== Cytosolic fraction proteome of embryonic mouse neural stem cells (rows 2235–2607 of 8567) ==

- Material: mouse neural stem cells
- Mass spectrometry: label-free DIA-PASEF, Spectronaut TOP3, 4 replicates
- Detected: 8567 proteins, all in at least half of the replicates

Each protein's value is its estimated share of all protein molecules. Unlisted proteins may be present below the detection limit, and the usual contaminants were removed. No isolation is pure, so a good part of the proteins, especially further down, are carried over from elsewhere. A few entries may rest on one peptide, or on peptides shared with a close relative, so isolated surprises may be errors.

DDB1- and CUL4-associated factor 5 (Dcaf5): 61 ppm; Actin nucleation-promoting factor WAS (Was): 61 ppm; tRNA (adenine(58)-N(1))-methyltransferase catalytic subunit TRMT61A (Trmt61a): 61 ppm; Kinesin-like protein KIF23 (Kif23): 61 ppm; Mitochondrial fission 1 protein (Fis1): 61 ppm; BRO1 domain-containing protein BROX (Brox): 61 ppm; Zinc finger protein 41 (Zfp41): 61 ppm; COMM domain-containing protein 2 (Commd2): 61 ppm; Protein MEMO1 (Memo1): 61 ppm; Switch-associated protein 70 (Swap70): 61 ppm; Nuclear inhibitor of protein phosphatase 1 (Ppp1r8): 61 ppm; DNA polymerase epsilon catalytic subunit A (Pole): 61 ppm.
Charged multivesicular body protein 1B1 (Chmp1b1): 61 ppm; Ras-related protein Rab-2A (Rab2a): 61 ppm; Cytokine receptor-like factor 3 (Crlf3): 61 ppm; Mitotic checkpoint serine/threonine-protein kinase BUB1 beta (Bub1b): 61 ppm; Ribonucleoprotein PTB-binding 1 (Raver1): 61 ppm; Striatin (Strn): 61 ppm; Protein BRICK1 (Brk1): 61 ppm; Tax1-binding protein 1 homolog (Tax1bp1): 60 ppm; Thiopurine S-methyltransferase (Tpmt): 60 ppm; 5'-deoxynucleotidase HDDC2 (Hddc2): 60 ppm; tRNA (adenine(58)-N(1))-methyltransferase non-catalytic subunit TRM6 (Trmt6): 60 ppm; tRNA (guanine-N(7)-)-methyltransferase non-catalytic subunit WDR4 (Wdr4): 60 ppm.
Mitochondrial import inner membrane translocase subunit TIM50 (Timm50): 60 ppm; TATA box-binding protein-like 1 (Tbpl1): 60 ppm; Inositol monophosphatase 2 (Impa2): 60 ppm; Protein scribble homolog (Scrib): 60 ppm; DNA replication ATP-dependent helicase/nuclease DNA2 (Dna2): 60 ppm; Sister chromatid cohesion protein PDS5 homolog A (Pds5a): 60 ppm; U3 small nucleolar RNA-associated protein 18 homolog (Utp18): 60 ppm; PCNA-associated factor (Pclaf): 60 ppm; H/ACA ribonucleoprotein complex subunit 2 (Nhp2): 60 ppm; RNA polymerase-associated protein LEO1 (Leo1): 60 ppm; Nucleoporin SEH1 (Seh1l): 60 ppm; Protein DENND6A (Dennd6a): 60 ppm.
Deubiquitinating protein VCPIP1 (Vcpip1): 60 ppm; Pre-B-cell leukemia transcription factor 2 (Pbx2): 60 ppm; Vesicle-associated membrane protein-associated protein A (Vapa): 60 ppm; Mitogen-activated protein kinase kinase kinase kinase 4 (Map4k4): 60 ppm; Ketosamine-3-kinase (Fn3krp): 60 ppm; Transcription initiation factor IIA subunit 2 (Gtf2a2): 60 ppm; Protein PALS2 (Pals2): 60 ppm; Ribosomal RNA processing protein 1 homolog B (Rrp1b): 59 ppm; Necdin (Ndn): 59 ppm; Unconventional myosin-XVIIIa (Myo18a): 59 ppm; Myb/SANT-like DNA-binding domain-containing protein 2 (Msantd2): 59 ppm; Integrator complex assembly factor BRAT1 (Brat1): 59 ppm.
TNF receptor-associated factor 2 (Traf2): 59 ppm; Calcium-regulated heat stable protein 1 (Carhsp1): 59 ppm; Polynucleotide 5'-hydroxyl-kinase NOL9 (Nol9): 59 ppm; Neuronal membrane glycoprotein M6-b (Gpm6b): 59 ppm; Protein SON (Son): 59 ppm; Ubiquitin carboxyl-terminal hydrolase 11 (Usp11): 59 ppm; NADH dehydrogenase [ubiquinone] 1 alpha subcomplex assembly factor 2 (Ndufaf2): 59 ppm; DNA-directed RNA polymerase III subunit RPC6 (Polr3f): 59 ppm; Dual specificity mitogen-activated protein kinase kinase 4 (Map2k4): 59 ppm; Testin (Tes): 59 ppm; Vitamin K epoxide reductase complex subunit 1 (Vkorc1): 59 ppm; Conserved oligomeric Golgi complex subunit 5 (Cog5): 59 ppm.
Ubiquitin-conjugating enzyme E2 Q1 (Ube2q1): 59 ppm; Myocyte-specific enhancer factor 2A (Mef2a): 59 ppm; Twinfilin-2 (Twf2): 59 ppm; Guanine nucleotide exchange factor MSS4 (Rabif): 59 ppm; Mediator of RNA polymerase II transcription subunit 20 (Med20): 59 ppm; Guanine nucleotide-binding protein G(I)/G(S)/G(O) subunit gamma-2 (Gng2): 59 ppm; Ragulator complex protein LAMTOR4 (Lamtor4): 59 ppm; HAUS augmin-like complex subunit 5 (Haus5): 59 ppm; NADH dehydrogenase [ubiquinone] flavoprotein 2, mitochondrial (Ndufv2): 59 ppm; Spliceosome-associated protein CWC27 homolog (Cwc27): 59 ppm; Formin-binding protein 4 (Fnbp4): 59 ppm; Peripheral plasma membrane protein CASK (Cask): 59 ppm.
Polymerase delta-interacting protein 3 (Poldip3): 59 ppm; Synaptobrevin homolog YKT6 (Ykt6): 59 ppm; Cadherin-12 (Cdh12): 59 ppm; Reticulocalbin-3 (Rcn3): 59 ppm; Fanconi-associated nuclease 1 (Fan1): 58 ppm; Nuclear receptor coactivator 1 (Ncoa1): 58 ppm; Ubiquitin-protein ligase E3C (Ube3c): 58 ppm; Ubiquitin thioesterase otulin (Otulin): 58 ppm; Dolichyl-diphosphooligosaccharide--protein glycosyltransferase 48 kDa subunit (Ddost): 58 ppm; Diphthine methyltransferase (Dph7): 58 ppm; DCC-interacting protein 13-alpha (Appl1): 58 ppm; Ubiquitin-like-conjugating enzyme ATG3 (Atg3): 58 ppm.
Mitogen-activated protein kinase kinase kinase 4 (Map3k4): 58 ppm; RNA polymerase-associated protein CTR9 homolog (Ctr9): 58 ppm; RAC-alpha serine/threonine-protein kinase (Akt1): 58 ppm; Vacuolar protein-sorting-associated protein 25 (Vps25): 58 ppm; COMM domain-containing protein 3 (Commd3): 58 ppm; Mammalian ependymin-related protein 1 (Epdr1): 58 ppm; Cystatin-B (Cstb): 58 ppm; Pantothenate kinase 3 (Pank3): 58 ppm; Very-long-chain 3-oxoacyl-CoA reductase (Hsd17b12): 58 ppm; Isoleucine--tRNA ligase, mitochondrial (Iars2): 58 ppm; Trafficking protein particle complex subunit 4 (Trappc4): 58 ppm; Exocyst complex component 3 (Exoc3): 58 ppm.
N6-Methyl-AMP deaminase (Mapda): 58 ppm; Apoptosis-inducing factor 1, mitochondrial (Aifm1): 58 ppm; Nucleolar MIF4G domain-containing protein 1 (Nom1): 58 ppm; Chromosome transmission fidelity protein 18 homolog (Chtf18): 58 ppm; ESF1 homolog (Esf1): 58 ppm; GMP reductase 2 (Gmpr2): 58 ppm; Coiled-coil domain-containing protein 93 (Ccdc93): 58 ppm; PC4 and SFRS1-interacting protein (Psip1): 58 ppm; Mitochondrial-processing peptidase subunit alpha (Pmpca): 58 ppm; Oxygen-dependent coproporphyrinogen-III oxidase, mitochondrial (Cpox): 58 ppm; Arpin (Arpin): 58 ppm; Interferon regulatory factor 3 (Irf3): 57 ppm.
Protein MON2 homolog (Mon2): 57 ppm; COMM domain-containing protein 8 (Commd8): 57 ppm; Dehydrogenase/reductase SDR family member 4 (Dhrs4): 57 ppm; Plexin-B2 (Plxnb2): 57 ppm; Gamma-adducin (Add3): 57 ppm; Charged multivesicular body protein 1B2 (Chmp1b2): 57 ppm; Prolow-density lipoprotein receptor-related protein 1 (Lrp1): 57 ppm; DNA polymerase epsilon subunit 4 (Pole4): 57 ppm; Fibronectin (Fn1): 57 ppm; BolA-like protein 2 (Bola2): 57 ppm; Protein transport protein Sec61 subunit beta (Sec61b): 57 ppm; Myb-related protein A (Mybl1): 57 ppm.
Cytoplasmic FMR1-interacting protein 2 (Cyfip2): 57 ppm; Ubiquitin-conjugating enzyme E2 S (Ube2s): 57 ppm; Vesicular integral-membrane protein VIP36 (Lman2): 57 ppm; Phosducin-like protein (Pdcl): 57 ppm; RNA helicase aquarius (Aqr): 57 ppm; Vacuolar-sorting protein SNF8 (Snf8): 57 ppm; Galactose mutarotase (Galm): 57 ppm; Myotrophin (Mtpn): 57 ppm; Beta-adrenergic receptor kinase 1 (Grk2): 57 ppm; SH3 domain-binding protein 4 (Sh3bp4): 57 ppm; Apolipoprotein E (Apoe): 57 ppm; UTP--glucose-1-phosphate uridylyltransferase (Ugp2): 57 ppm.
Exocyst complex component 8 (Exoc8): 57 ppm; Receptor expression-enhancing protein 3 (Reep3): 56 ppm; Band 4.1-like protein 2 (Epb41l2): 56 ppm; U6 snRNA-associated Sm-like protein LSm7 (Lsm7): 56 ppm; Catenin alpha-2 (Ctnna2): 56 ppm; Peroxiredoxin-4 (Prdx4): 56 ppm; PRKR-interacting protein 1 (Prkrip1): 56 ppm; F-actin-uncapping protein LRRC16A (Carmil1): 56 ppm; Centrin-3 (Cetn3): 56 ppm; MOB kinase activator 3B (Mob3b): 56 ppm; Uncharacterized protein CXorf38 homolog (Q8C5K5): 56 ppm; ADP-ribosylation factor-like protein 6-interacting protein 1 (Arl6ip1): 56 ppm.
WD repeat-containing protein 47 (Wdr47): 56 ppm; H/ACA ribonucleoprotein complex subunit DKC1 (Dkc1): 56 ppm; Protein unc-45 homolog A (Unc45a): 56 ppm; Obscurin-like protein 1 (Obsl1): 56 ppm; DENN domain-containing protein 10 (Dennd10): 56 ppm; YTH domain-containing family protein 1 (Ythdf1): 56 ppm; Sorting nexin-3 (Snx3): 56 ppm; Protein farnesyltransferase subunit beta (Fntb): 56 ppm; Conserved oligomeric Golgi complex subunit 2 (Cog2): 56 ppm; APC membrane recruitment protein 2 (Amer2): 56 ppm; Trans-1,2-dihydrobenzene-1,2-diol dehydrogenase (Dhdh): 56 ppm; Tubulin-specific chaperone E (Tbce): 56 ppm.
Serine/threonine-protein phosphatase 6 regulatory ankyrin repeat subunit A (Ankrd28): 56 ppm; Calmodulin-regulated spectrin-associated protein 1 (Camsap1): 56 ppm; E3 ubiquitin-protein ligase UBR1 (Ubr1): 56 ppm; Heme oxygenase 2 (Hmox2): 55 ppm; Ras-related protein Rab-9A (Rab9a): 55 ppm; Exocyst complex component 7 (Exoc7): 55 ppm; Actin-binding protein WASF1 (Wasf1): 55 ppm; E3 ubiquitin-protein ligase ARIH2 (Arih2): 55 ppm; RNA-binding protein 27 (Rbm27): 55 ppm; NUAK family SNF1-like kinase 2 (Nuak2): 55 ppm; Monocarboxylate transporter 1 (Slc16a1): 55 ppm; Gamma-aminobutyric acid receptor-associated protein (Gabarap): 55 ppm.
[Pyruvate dehydrogenase (acetyl-transferring)] kinase isozyme 3, mitochondrial (Pdk3): 55 ppm; RNA-binding protein 5 (Rbm5): 55 ppm; DnaJ homolog subfamily B member 2 (Dnajb2): 55 ppm; Girdin (Ccdc88a): 55 ppm; Molybdopterin synthase catalytic subunit (Mocs2): 55 ppm; Calsyntenin-1 (Clstn1): 55 ppm; Exosome complex component CSL4 (Exosc1): 55 ppm; Olfactomedin-like protein 2B (Olfml2b): 55 ppm; Surfeit locus protein 2 (Surf2): 55 ppm; Polycomb group RING finger protein 3 (PcgF3): 55 ppm; Histone deacetylase 1 (Hdac1): 55 ppm; Transcription factor p65 (Rela): 55 ppm.
Dual specificity protein phosphatase 12 (Dusp12): 55 ppm; Cyclin-dependent kinases regulatory subunit 1 (Cks1b): 55 ppm; DnaJ homolog subfamily C member 24 (Dnajc24): 55 ppm; Dipeptidyl peptidase 9 (Dpp9): 55 ppm; Cilia- and flagella-associated protein 36 (Cfap36): 54 ppm; Mediator of RNA polymerase II transcription subunit 21 (Med21): 54 ppm; Protein canopy homolog 2 (Cnpy2): 54 ppm; ATP synthase F(0) complex subunit j, mitochondrial (Atp5mj): 54 ppm; Protein kish-A (Tmem167a): 54 ppm; Apoptotic protease-activating factor 1 (Apaf1): 54 ppm; Ras-related protein Rab-21 (Rab21): 54 ppm; Splicing regulator ARVCF (Arvcf): 54 ppm.
Ribosome biogenesis protein SLX9 homolog (Slx9): 54 ppm; High mobility group protein HMG-I/HMG-Y (Hmga1): 54 ppm; N-lysine methyltransferase SETD6 (Setd6): 54 ppm; Junctional adhesion molecule C (Jam3): 54 ppm; Adenylyl cyclase-associated protein 2 (Cap2): 54 ppm; NADH dehydrogenase [ubiquinone] 1 subunit C2 (Ndufc2): 54 ppm; Protein PALS1 (Pals1): 54 ppm; Inhibitor of Bruton tyrosine kinase (Ibtk): 54 ppm; Sorting and assembly machinery component 50 homolog (Samm50): 54 ppm; Glycine dehydrogenase (decarboxylating), mitochondrial (Gldc): 54 ppm; Bcl-2-like protein 13 (Bcl2l13): 54 ppm; Doublesex- and mab-3-related transcription factor A2 (Dmrta2): 54 ppm.
Recombining binding protein suppressor of hairless (Rbpj): 54 ppm; Protein unc-119 homolog A (Unc119): 54 ppm; TGF-beta-activated kinase 1 and MAP3K7-binding protein 1 (Tab1): 54 ppm; Calmodulin-regulated spectrin-associated protein 2 (Camsap2): 54 ppm; Metastasis-associated protein MTA2 (Mta2): 54 ppm; Medium-chain acyl-CoA ligase ACSF2, mitochondrial (Acsf2): 54 ppm; Kinesin-like protein KIFC1 (Kifc1): 54 ppm; Dynein light chain Tctex-type protein 2B (Dynlt2b): 54 ppm; Ribosomal biogenesis protein LAS1L (Las1l): 54 ppm; Vesicle-associated membrane protein-associated protein B (Vapb): 54 ppm; Hydroxyacyl-coenzyme A dehydrogenase, mitochondrial (Hadh): 54 ppm; Plastin-2 (Lcp1): 54 ppm.
Mediator of RNA polymerase II transcription subunit 1 (Med1): 54 ppm; ATP synthase F(0) complex subunit k, mitochondrial (Atp5mk): 54 ppm; tRNA (guanine(26)-N(2))-dimethyltransferase (Trmt1): 54 ppm; Actin nucleation-promoting factor WASL (Wasl): 54 ppm; Pre-mRNA-processing factor 39 (Prpf39): 54 ppm; Integrator complex subunit 7 (Ints7): 54 ppm; Centrin-2 (Cetn2): 54 ppm; Protein phosphatase 1F (Ppm1f): 54 ppm; mRNA export factor (Rae1): 54 ppm; Cyclin-K (Ccnk): 54 ppm; Chromodomain-helicase-DNA-binding protein 1 (Chd1): 54 ppm; ATP-dependent RNA helicase DDX50 (Ddx50): 54 ppm.
Cyclin-dependent kinase 13 (Cdk13): 54 ppm; Medium-chain specific acyl-CoA dehydrogenase, mitochondrial (Acadm): 54 ppm; Phospholipid phosphatase 3 (Plpp3): 53 ppm; Na(+)/H(+) exchange regulatory cofactor NHE-RF1 (Nherf1): 53 ppm; Neuronal calcium sensor 1 (Ncs1): 53 ppm; Mannose-1-phosphate guanylyltransferase regulatory subunit alpha (Gmppa): 53 ppm; Condensin-2 complex subunit D3 (Ncapd3): 53 ppm; Baculoviral IAP repeat-containing protein 2 (Birc2): 53 ppm; Ras-related protein Rab-28 (Rab28): 53 ppm; Citron Rho-interacting kinase (Cit): 53 ppm; Lys-63-specific deubiquitinase BRCC36 (Brcc3): 53 ppm; Heat shock-related 70 kDa protein 2 (Hspa2): 53 ppm.
Deaminated glutathione amidase (Nit1): 53 ppm; EEF1A lysine methyltransferase 2 (Eef1akmt2): 53 ppm; Disco-interacting protein 2 homolog B (Dip2b): 53 ppm; Mesoderm induction early response protein 1 (Mier1): 53 ppm; Vacuolar protein sorting-associated protein 45 (Vps45): 53 ppm; Ubiquitin carboxyl-terminal hydrolase 28 (Usp28): 53 ppm; Endoribonuclease LACTB2 (Lactb2): 53 ppm; Netrin receptor DCC (Dcc): 53 ppm; UDP-glucose:glycoprotein glucosyltransferase 1 (Uggt1): 53 ppm; HEAT repeat-containing protein 6 (Heatr6): 53 ppm; Dynactin subunit 5 (Dctn5): 53 ppm; MAP kinase-activated protein kinase 2 (Mapkapk2): 53 ppm.
Uncharacterized protein FLJ45252 homolog (Q6PIU9): 53 ppm; PHD finger protein 23 (Phf23): 53 ppm; DNA topoisomerase 2-alpha (Top2a): 53 ppm; GTP:AMP phosphotransferase AK3, mitochondrial (Ak3): 53 ppm; Structural maintenance of chromosomes flexible hinge domain-containing protein 1 (Smchd1): 53 ppm; Cyclin-dependent kinase 7 (Cdk7): 53 ppm; Interferon-stimulated 20 kDa exonuclease-like 2 (Isg20l2): 53 ppm; PRA1 family protein 2 (Praf2): 53 ppm; WW domain-binding protein 11 (Wbp11): 53 ppm; T-cell antigen CD7 (Cd7): 53 ppm; Myotubularin-related protein 9 (Mtmr9): 53 ppm; Synaptosomal-associated protein 47 (Snap47): 53 ppm.
Transducin beta-like protein 3 (Tbl3): 53 ppm; Sorbin and SH3 domain-containing protein 2 (Sorbs2): 52 ppm; Protein arginine N-methyltransferase 6 (Prmt6): 52 ppm; Mitochondrial inner membrane protein OXA1L (Oxa1l): 52 ppm; Catechol O-methyltransferase (Comt): 52 ppm; Gem-associated protein 8 (Gemin8): 52 ppm; MMS19 nucleotide excision repair protein homolog (Mms19): 52 ppm; ADP-ribosylation factor-like protein 8B (Arl8b): 52 ppm; Arginine-glutamic acid dipeptide repeats protein (Rere): 52 ppm; Copine-2 (Cpne2): 52 ppm; Queuine tRNA-ribosyltransferase accessory subunit 2 (Qtrt2): 52 ppm; F-box only protein 10 (Fbxo10): 52 ppm.
Cell adhesion molecule 1 (Cadm1): 52 ppm; RISC-loading complex subunit TARBP2 (Tarbp2): 52 ppm; U5 small nuclear ribonucleoprotein TSSC4 (Tssc4): 52 ppm; Ragulator complex protein LAMTOR3 (Lamtor3): 52 ppm; Integrator complex subunit 1 (Ints1): 52 ppm; Rho guanine nucleotide exchange factor 1 (Arhgef1): 52 ppm; Collagen alpha-1(XII) chain (Col12a1): 52 ppm; DNA repair protein RAD51 homolog 1 (Rad51): 52 ppm; Transcription factor 19-like protein (Tcf19): 52 ppm; Coiled-coil domain-containing protein 97 (Ccdc97): 52 ppm; Regulatory-associated protein of mTOR (Rptor): 52 ppm; UPF0696 protein C11orf68 homolog (Bles03): 52 ppm.
Nucleolar GTP-binding protein 2 (Gnl2): 52 ppm; Nuclear pore complex protein Nup133 (Nup133): 52 ppm; Dynamin-2 (Dnm2): 52 ppm; CCR4-NOT transcription complex subunit 11 (Cnot11): 51 ppm; Scaffold protein ILK (Ilk): 51 ppm; RNA cytidine acetyltransferase (Nat10): 51 ppm; Peptidyl-prolyl cis-trans isomerase FKBP2 (Fkbp2): 51 ppm; Lysosome-associated membrane glycoprotein 1 (Lamp1): 51 ppm; Mevalonate kinase (Mvk): 51 ppm; Cyclin-dependent kinase inhibitor 1C (Cdkn1c): 51 ppm; E3 ubiquitin-protein ligase ZNF598 (Znf598): 51 ppm; Phospholipid-transporting ATPase 11C (Atp11c): 51 ppm.
Trimethylguanosine synthase (Tgs1): 51 ppm; 26S proteasome non-ATPase regulatory subunit 10 (Psmd10): 51 ppm; Protein regulator of cytokinesis 1 (Prc1): 51 ppm; Actin-related protein 2/3 complex subunit 1B (Arpc1b): 51 ppm; Mitochondrial-processing peptidase subunit beta (Pmpcb): 51 ppm; Ribonuclease P protein subunit p29 (Pop4): 51 ppm; Serine/threonine-protein kinase TAO1 (Taok1): 51 ppm; Nuclear pore glycoprotein p62 (Nup62): 51 ppm; Proteasome assembly chaperone 4 (Psmg4): 51 ppm; Annexin A3 (Anxa3): 51 ppm; C-Jun-amino-terminal kinase-interacting protein 3 (Mapk8ip3): 51 ppm; WD repeat-containing protein 46 (Wdr46): 51 ppm.
Ubiquitin-like modifier-activating enzyme 5 (Uba5): 51 ppm; Adenylate kinase isoenzyme 1 (Ak1): 51 ppm; Methylthioribulose-1-phosphate dehydratase (Apip): 51 ppm; Geranylgeranyl pyrophosphate synthase (Ggps1): 51 ppm; DNA repair endonuclease XPF (Ercc4): 51 ppm; Glucose-fructose oxidoreductase domain-containing protein 2 (Gfod2): 51 ppm; Nuclear factor 1 A-type (Nfia): 51 ppm; Zinc finger protein 771 (Znf771): 51 ppm; Plasminogen receptor (KT) (Plgrkt): 51 ppm; Mitochondrial import receptor subunit TOM40 homolog (Tomm40): 51 ppm; ATP-binding cassette sub-family F member 3 (Abcf3): 51 ppm; Huntingtin-interacting protein K (Hypk): 51 ppm.
Methionine aminopeptidase 1 (Metap1): 51 ppm; Protein Hikeshi (Hikeshi): 51 ppm; Bromodomain-containing protein 2 (Brd2): 51 ppm; Importin-8 (Ipo8): 50 ppm; Mitogen-activated protein kinase 8 (Mapk8): 50 ppm; Growth arrest-specific protein 1 (Gas1): 50 ppm; WD repeat-containing protein 70 (Wdr70): 50 ppm; Protein mago nashi homolog (Magoh): 50 ppm; Probable ATP-dependent RNA helicase DDX49 (Ddx49): 50 ppm; Serpin B6 (Serpinb6): 50 ppm; DnaJ homolog subfamily B member 6 (Dnajb6): 50 ppm; Protein transport protein Sec16A (Sec16a): 50 ppm.
Tropomodulin-2 (Tmod2): 50 ppm; Protein Hook homolog 1 (Hook1): 50 ppm; F-box only protein 21 (Fbxo21): 50 ppm; DNA polymerase beta (Polb): 50 ppm; Centrosomal protein of 55 kDa (Cep55): 50 ppm; Transcription elongation factor 1 homolog (Elof1): 50 ppm; Histone-lysine N-methyltransferase SETD7 (Setd7): 50 ppm; Serine/threonine-protein phosphatase 2B catalytic subunit beta isoform (Ppp3cb): 50 ppm; Intraflagellar transport protein 27 homolog (Ift27): 50 ppm; NADH dehydrogenase [ubiquinone] 1 beta subcomplex subunit 5, mitochondrial (Ndufb5): 49 ppm; Methyltransferase HEMK2 (Hemk2): 49 ppm; Palladin (Palld): 49 ppm.
E3 ubiquitin-protein ligase HERC2 (Herc2): 49 ppm; E3 ubiquitin-protein ligase UBR5 (Ubr5): 49 ppm; Cytohesin-2 (Cyth2): 49 ppm; WD repeat-containing protein 54 (Wdr54): 49 ppm; AP-3 complex subunit mu-1 (Ap3m1): 49 ppm; Paired amphipathic helix protein Sin3a (Sin3a): 49 ppm; TBC1 domain family member 15 (Tbc1d15): 49 ppm; Lymphocyte-specific helicase (Hells): 49 ppm; NPC intracellular cholesterol transporter 2 (Npc2): 49 ppm; Peroxisomal targeting signal 1 receptor (Pex5): 49 ppm; DNA topoisomerase 2-binding protein 1 (Topbp1): 49 ppm; MICOS complex subunit Mic19 (Chchd3): 49 ppm.
Neuron navigator 1 (Nav1): 49 ppm; Neurofibromin (Nf1): 49 ppm; Vacuolar protein sorting-associated protein 28 homolog (Vps28): 49 ppm; RING finger protein unkempt homolog (Unk): 49 ppm; Kinesin-like protein KIF1A (Kif1a): 49 ppm; Alpha-mannosidase 2C1 (Man2c1): 49 ppm; Phosphoinositide 3-kinase regulatory subunit 4 (Pik3r4): 49 ppm; Centromere protein H (Cenph): 49 ppm; Dolichyl-diphosphooligosaccharide--protein glycosyltransferase subunit 2 (Rpn2): 49 ppm; Serine/threonine-protein kinase MARK2 (Mark2): 49 ppm; Cell division control protein 45 homolog (Cdc45): 49 ppm; Homer protein homolog 3 (Homer3): 49 ppm.
Kelch-like ECH-associated protein 1 (Keap1): 49 ppm.